== hagh.L (Hydroxyacylglutathione hydrolase L homeolog isoform X1), Xenopus laevis ==

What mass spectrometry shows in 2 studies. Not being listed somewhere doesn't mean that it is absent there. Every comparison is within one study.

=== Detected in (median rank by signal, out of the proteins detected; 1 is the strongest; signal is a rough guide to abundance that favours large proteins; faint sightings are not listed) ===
- oocytes; #2000 of 5100 (1 study)

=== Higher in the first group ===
- dexamethasone (48 h) vs not induced, in Xenopus laevis A6-MCI kidney epithelial cells (inducible Multicilin): 2.1× (n=3)
- dexamethasone (72 h) vs not induced, in Xenopus laevis A6-MCI kidney epithelial cells (inducible Multicilin): 2.2× (n=3)